Title: Escherichia coli glgA (Glycogen synthase)

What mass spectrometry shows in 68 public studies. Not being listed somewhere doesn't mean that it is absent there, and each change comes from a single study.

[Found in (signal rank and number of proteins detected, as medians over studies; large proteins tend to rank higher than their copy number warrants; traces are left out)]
biofilm  #450 of 2100 (2 studies, 360 to 540)
cultured cells (Escherichia coli with Piromyces finnis)  #440 of 1600 (1 study)
cultured cells  #660 of 1800 (55 studies, middle half 480 to 850)
adhered cells  #500 of 1000 (1 study)
cultured cells (Escherichia coli with Escherichia virus T7)  #880 of 2700 (1 study)
cultured cells (Escherichia coli with Escherichia phage hildybeyeler)  #940 of 2400 (1 study)
cultured cells (Escherichia coli with Eggerthella lenta)  #910 of 1300 (1 study)

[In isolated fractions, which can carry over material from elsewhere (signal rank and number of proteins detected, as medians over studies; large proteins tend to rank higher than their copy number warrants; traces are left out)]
cultured cells, protein aggregates  #6 of 2400 (1 study)
cultured cells, Tris/SDS-soluble fraction  #45 of 650 (1 study)
cultured cells, membrane vesicles, gradient fraction 11  #120 of 1900 (1 study)
cultured cells, membranes  #140 of 1300 (1 study)
cultured cells, 40S particles  #160 of 1000 (1 study)
cultured cells, ribosomes  #140 of 660 (1 study)
cultured cells, membrane vesicles, gradient fraction 10  #190 of 1100 (1 study)
cultured cells, inclusion bodies  #240 of 1100 (1 study)
cultured cells, 20S particles  #260 of 1100 (1 study)
cultured cells, 30S ribosomal particles  #250 of 1000 (1 study)
cultured cells, membrane vesicles  #310 of 1500 (1 study)
cultured cells, insoluble fraction  #480 of 2000 (2 studies, 430 to 520)
cultured cells, membrane vesicles, gradient fraction 8  #540 of 2000 (1 study)

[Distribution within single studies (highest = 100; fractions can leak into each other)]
fractions of cultured cells: membrane vesicles, gradient fraction 11 100, membrane vesicles, gradient fraction 10 68, membrane vesicles 53, membrane vesicles, gradient fraction 8 34, down to membrane vesicles, gradient fraction 3 11
fractions of cultured cells: Tris/SDS-soluble fraction 100, Tris/Triton X-100-soluble fraction 2

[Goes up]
early stationary phase vs exponential phase [OOPS interphase (protein-RNA adducts) from UV-cross-linked Escherichia coli K-12 DH5α cells grown in M9LB medium]: 1.4x (n=3)
RNase digestion vs no RNase [OOPS interphase (protein-RNA adducts) from UV-cross-linked Escherichia coli cells]: 3.2x (n=4)

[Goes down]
dnaKJ deletion vs wild type [Escherichia coli MG1655 cells grown in LB]: 1.5x (n=2)
editing-deficient IleRS vs wild-type IleRS, both with clpB deletion and valine added [Escherichia coli K-12 cells]: 1.5x (n=4)
periplasmic hGH production (OmpA signal peptide) vs empty vector [Escherichia coli W3110 Δrha cells carrying a rhamnose-inducible expression vector, grown in LB]: 1.6x (n=3)
aerobic vs anaerobic growth, wild type [uropathogenic Escherichia coli CFT073 cells grown in MOPS glucose minimal medium]: 1.5x (n=3)
90 min outgrowth vs stationary phase (0 min) [Escherichia coli K-12 cells growing in LB]: 3.9x (n=2)
miaA deletion vs wild type [extraintestinal pathogenic Escherichia coli strain UTI89 grown in LB to mid-log phase]: 2.7x (n=3)
nitroxoline-resistant mutant M7 vs wild type [Escherichia coli ATCC 25922 grown to early stationary phase in Mueller-Hinton broth]: 1.6x (n=4)
nitroxoline-resistant mutant M10 vs wild type [Escherichia coli ATCC 25922 grown to early stationary phase in Mueller-Hinton broth]: 1.7x (n=4)
0.95 mM glyphosate from start (chronic) vs vehicle control [Escherichia coli K-12 MG1655 cultures in minimal medium]: 2.1x (n=3)
corramycin (0.125x MIC) vs DMSO [Escherichia coli ATCC 25922 cells grown in LB to early stationary phase]: 1.9x (n=4)
glucose plus casamino acids vs glucose only, wild type [Escherichia coli BW25113 cells grown in M9 minimal medium]: 1.8x (n=3)
strain LY177 vs strain BW25113, both in glucose [Escherichia coli cells grown in M9 minimal medium]: 1.5x (n=3)

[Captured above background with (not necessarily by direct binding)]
DXPS-ABP 1 adduct pull-down vs biotin control [pull-downs from Escherichia coli MG1655 lysate with immobilized DXPS-ABP 1 adducts]: 4.6x (n=3, technical repeats)

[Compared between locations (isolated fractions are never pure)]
Tris/SDS-soluble fraction vs Tris-soluble fraction [Escherichia coli K-12 MG1655 cells grown in LB to early stationary phase]: quantified only in SDS-soluble (n=3)